== Vesicle associated membrane protein 5 (VAMP5), Sus scrofa [A0A287AUN4] ==

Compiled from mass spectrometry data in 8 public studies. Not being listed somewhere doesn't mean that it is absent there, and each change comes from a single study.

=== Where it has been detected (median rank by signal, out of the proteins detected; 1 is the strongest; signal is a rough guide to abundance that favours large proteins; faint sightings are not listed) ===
* longissimus dorsi muscle [rank 1600 of 5100 (1 study)]
* pancreas [rank 2300 of 6900 (1 study)]
* lung [rank 1900 of 4600 (1 study)]
* pancreatic ductal organoids [rank 2900 of 8300 (1 study)]
* skeletal muscle [rank 1800 of 3000 (1 study)]
* anterior pituitary cells [rank 2600 of 6400 (1 study)]
* jejunum [rank 2200 of 3500 (1 study)]
* pituitary gland [rank 3200 of 6400 (1 study)]

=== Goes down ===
* 6 months vs 0 months old, large-body Lijiang pigs — longissimus dorsi muscle of large-body Lijiang pigs — 1.6x (n=3)